At3g28540 – AAA-ATPase At3g28540, Arabidopsis thaliana [Q9LH82]

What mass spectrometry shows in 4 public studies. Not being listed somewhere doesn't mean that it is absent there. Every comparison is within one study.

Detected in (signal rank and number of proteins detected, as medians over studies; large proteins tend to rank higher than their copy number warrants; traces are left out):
- mature pollen; #1700 of 3700 (1 study)

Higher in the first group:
- ciaf1-1 mutant vs wild type Col-0, in leaves of mature rosette of Arabidopsis thaliana: 2.3x (n=2)
- pNHP1 line vs wild type, in leaves of 28-day-old Arabidopsis thaliana plants: 11x (n=3)
- pNHP2 line vs wild type, in leaves of 28-day-old Arabidopsis thaliana plants: 12x (n=3)
- var1-1 mutant vs wild type, under cold stress at 12 °C, in whole Arabidopsis thaliana plants: quantified only in var1 cold (n=3)